**Homo sapiens GPX3 (Glutathione peroxidase 3) [P22352] (entries 1 to 156 of 312)**

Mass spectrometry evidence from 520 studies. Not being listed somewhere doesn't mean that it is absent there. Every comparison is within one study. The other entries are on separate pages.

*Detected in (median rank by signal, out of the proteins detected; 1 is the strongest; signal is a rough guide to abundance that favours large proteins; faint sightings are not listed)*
* aqueous humor [no. 25 of 700 (7 studies, 10 to 34)]
* thoracic aorta [no. 140 of 6800 (1 study)]
* vitreous humor [no. 49 of 600 (4 studies, 12 to 77)]
* thyroid gland [no. 130 of 4000 (3 studies, 38 to 440)]
* aortic valve [no. 140 of 3800 (1 study)]
* kidney perfusate [no. 48 of 310 (1 study)]
* kidney cortex [no. 190 of 4600 (2 studies, 100 to 280)]
* kidney [no. 150 of 2700 (10 studies, middle half 51 to 180)]
* vertebral bone marrow [no. 82 of 760 (1 study)]
* kidney tubulointerstitium [no. 250 of 6800 (1 study)]
* femoral artery [no. 220 of 3600 (1 study)]
* abdominal aorta [no. 88 of 600 (1 study)]
* thyroid [no. 160 of 1900 (3 studies, 110 to 170)]
* surgical drain fluid [no. 160 of 1700 (1 study)]
* epiretinal membrane [no. 130 of 1200 (1 study)]
* dental pulp [no. 110 of 870 (1 study)]
* right atrial appendage [no. 250 of 3900 (1 study)]
* amniotic fluid [no. 170 of 1700 (2 studies)]
* anterior lens capsule [no. 320 of 5500 (1 study)]
* tubulointerstitium [no. 160 of 1300 (1 study)]
* lens capsule [no. 120 of 680 (2 studies, 53 to 190)]
* drain fluid [no. 190 of 1500 (1 study)]
* ovary [no. 300 of 3600 (2 studies, 160 to 440)]
* carotid artery [no. 180 of 1300 (2 studies, 150 to 210)]
* synovial membrane [no. 430 of 7000 (1 study)]
* blood plasma (Homo sapiens with Severe acute respiratory syndrome coronavirus 2) [no. 96 of 290 (1 study)]
* mural thrombus [no. 240 of 1700 (1 study)]
* follicular fluid [no. 140 of 590 (2 studies, 120 to 160)]
* feces [no. 140 of 610 (1 study)]
* appendix [no. 270 of 2000 (1 study)]
* synovial fluid [no. 130 of 400 (2 studies, 110 to 140)]
* outer annulus fibrosus [no. 250 of 1500 (1 study)]
* blood serum [no. 120 of 360 (28 studies, middle half 120 to 140)]
* inner limiting membrane [no. 170 of 670 (1 study)]
* tear fluid [no. 340 of 2700 (6 studies, 140 to 860)]
* infrarenal aorta [no. 320 of 2300 (1 study)]
* dermal interstitial fluid [no. 150 of 480 (1 study)]
* left ventricle myocardium [no. 370 of 2700 (3 studies, 240 to 1100)]
* cerebrospinal fluid [no. 200 of 720 (29 studies, middle half 160 to 220)]
* palmar fascia [no. 92 of 160 (1 study)]
* trigeminal ganglion [no. 350 of 2300 (1 study)]
* heart [no. 390 of 2800 (5 studies, 350 to 840)]
* myocardium [no. 390 of 2800 (1 study)]
* blood plasma [no. 140 of 350 (66 studies, middle half 120 to 160)]
* liver metastasis [no. 630 of 7000 (1 study)]
* bile duct [no. 400 of 2800 (2 studies, 340 to 460)]
* uterine fluid [no. 380 of 2400 (1 study)]
* left ventricle [no. 550 of 5000 (5 studies, 440 to 1100)]
* left atrium [no. 580 of 5300 (1 study)]
* kidney tubules [no. 570 of 5000 (1 study)]
* urine [no. 260 of 990 (12 studies, middle half 210 to 330)]
* wound fluid [no. 230 of 750 (1 study)]
* interventricular septum [no. 620 of 5400 (1 study)]
* inner annulus fibrosus [no. 260 of 970 (1 study)]
* exhaled breath condensate [no. 140 of 270 (1 study)]
* NP/inner annulus fibrosus [no. 270 of 990 (1 study)]
* exhaled breath condensate (Homo sapiens with Mycobacterium tuberculosis) [no. 140 of 240 (1 study)]
* gastric tumor stroma [no. 350 of 1500 (1 study)]
* pancreatic tumor [no. 640 of 5100 (4 studies, 310 to 960)]
* visceral adipose tissue [no. 450 of 2300 (3 studies, 360 to 1000)]
* breast milk [no. 200 of 460 (1 study)]
* mature scar [no. 360 of 1400 (1 study)]
* left atrial appendage [no. 450 of 2200 (1 study)]
* pleura [no. 720 of 5500 (1 study)]
* adrenal gland [no. 780 of 6300 (3 studies, 500 to 1500)]
* glomeruli [no. 620 of 3800 (2 studies, 490 to 740)]
* urinary bladder [no. 680 of 4600 (1 study)]
* subcutaneous adipose tissue [no. 560 of 3100 (4 studies, 240 to 680)]
* mitral valve [no. 440 of 1900 (2 studies, 280 to 600)]
* dermis [no. 440 of 1800 (2 studies, 430 to 450)]
* carotid atherosclerotic plaque [no. 580 of 3000 (2 studies, 340 to 830)]
* bronchoalveolar lavage fluid (Homo sapiens with Severe acute respiratory syndrome coronavirus 2) [no. 300 of 720 (1 study)]
* tear fluid and conjunctival cells [no. 380 of 1100 (1 study)]
* vagina (microbial community with Homo sapiens) [no. 270 of 520 (1 study)]
* ovarian carcinoma [no. 820 of 4400 (1 study)]
* nucleus pulposus [no. 360 of 830 (1 study)]
* right atrium [no. 900 of 5200 (2 studies, 570 to 1200)]
* pancreatic β-like cell spheroids [no. 620 of 2400 (1 study)]
* adrenal medulla [no. 640 of 2400 (1 study)]
* fibroblastic foci [no. 580 of 2000 (2 studies, 520 to 650)]
* breast [no. 670 of 2600 (5 studies, 220 to 1300)]
* lymph node [no. 590 of 2000 (1 study)]
* skin [no. 800 of 3400 (11 studies, middle half 390 to 950)]
* intestine [no. 670 of 2400 (2 studies, 660 to 670)]
* bronchoalveolar lavage fluid [no. 590 of 1800 (5 studies, 250 to 2500)]
* placenta [no. 620 of 2000 (2 studies, 420 to 820)]
* sonicate fluid [no. 610 of 1900 (2 studies, 520 to 690)]
* heart left ventricle [no. 790 of 3100 (5 studies, 340 to 1200)]
* gingival crevicular fluid [no. 420 of 880 (1 study)]
* lymph node perfusate [no. 570 of 1500 (1 study)]
* lung [no. 840 of 3100 (9 studies, middle half 720 to 1500)]
* olfactory mucosa [no. 890 of 3300 (1 study)]
* colon submucosa/wall [no. 860 of 3000 (1 study)]
* stratum corneum [no. 930 of 3500 (1 study)]
* pancreatic tumor stroma [no. 690 of 1900 (1 study)]
* prostate tumor xenograft [no. 610 of 1500 (1 study)]
* coronary artery [no. 470 of 880 (1 study)]
* oral squamous cell carcinoma [no. 1100 of 4600 (1 study)]
* glomerulus [no. 690 of 1800 (5 studies, 99 to 990)]
* craniopharyngioma [no. 970 of 3600 (1 study)]
* decidua [no. 710 of 1900 (1 study)]
* breast tumor [no. 930 of 3200 (5 studies, 540 to 1200)]
* intervertebral disc [no. 610 of 1400 (1 study)]
* head and neck squamous cell carcinoma tumor [no. 1600 of 9200 (1 study)]
* skull [no. 1100 of 4200 (2 studies, 350 to 1800)]
* meninges [no. 890 of 2800 (2 studies, 300 to 1500)]
* melanoma [no. 1300 of 6100 (2 studies, 740 to 1900)]
* nasal secretions [no. 660 of 1400 (1 study)]
* sputum [no. 660 of 1400 (4 studies, 300 to 1200)]
* blood [no. 540 of 950 (1 study)]
* saliva [no. 520 of 860 (4 studies, 340 to 550)]
* bile [no. 810 of 2000 (2 studies, 730 to 880)]
* lens [no. 560 of 980 (1 study)]
* colon [no. 1200 of 4300 (6 studies, 720 to 2800)]
* mammary gland [no. 570 of 950 (1 study)]
* pancreatic neuroendocrine neoplasm [no. 1600 of 7000 (1 study)]
* temporal artery [no. 1200 of 4200 (1 study)]
* skeletal muscle [no. 990 of 2700 (11 studies, middle half 850 to 1400)]
* testis [no. 850 of 2000 (1 study)]
* occipital artery [no. 1200 of 4200 (1 study)]
* nasal mucosa [no. 950 of 2400 (2 studies, 470 to 1400)]
* paraganglioma [no. 1100 of 3500 (1 study)]
* esophagus [no. 1500 of 5900 (2 studies, 1300 to 1700)]
* seminal vesicle [no. 850 of 1800 (1 study)]
* uterosacral ligament [no. 600 of 870 (1 study)]
* iris [no. 1100 of 2800 (1 study)]
* sweat [no. 620 of 920 (2 studies, 590 to 650)]
* breast lobules [no. 620 of 900 (1 study)]
* tonsil [no. 970 of 2200 (1 study)]
* transplanted colon organoids [no. 1400 of 4700 (1 study)]
* anus [no. 1100 of 2600 (1 study)]
* NCI-H660 cells [no. 2100 of 9500 (1 study)]
* ocular surface [no. 860 of 1600 (1 study)]
* metastatic pancreatic ductal adenocarcinoma tumor [no. 1800 of 7000 (1 study)]
* amnion [no. 1000 of 2100 (1 study)]
* naive T cells [no. 1600 of 5400 (1 study)]
* epithelium overlying fibroblastic foci [no. 1100 of 2500 (1 study)]
* lung alveoli [no. 920 of 1700 (1 study)]
* muscle-tendon tissue [no. 1200 of 3000 (1 study)]
* vertebra [no. 1700 of 5700 (1 study)]
* gingiva [no. 870 of 1400 (1 study)]
* gastric tumor tissue immune cells [no. 930 of 1600 (1 study)]
* pelvis [no. 1700 of 5400 (1 study)]
* skull bone marrow [no. 1600 of 4300 (1 study)]
* rectal cancer [no. 1500 of 4000 (1 study)]
* pheochromocytoma cells [no. 1400 of 3600 (1 study)]
* articular chondrocytes [no. 2100 of 7200 (1 study)]
* meningioma [no. 1100 of 2100 (1 study)]
* tumor interstitial fluid [no. 1200 of 2200 (1 study)]
* lung tumor [no. 1700 of 4700 (5 studies, 1100 to 2100)]
* pancreas [no. 1500 of 3600 (6 studies, 1200 to 4300)]
* teratoma [no. 1500 of 3400 (1 study)]
* colon mucosa [no. 1600 of 3700 (4 studies, 910 to 2900)]
* colorectal tumor [no. 1700 of 4000 (5 studies, 1400 to 1900)]
* ovarian tumor [no. 2300 of 7300 (3 studies, 1600 to 2800)]
* ileum [no. 1600 of 3500 (1 study)]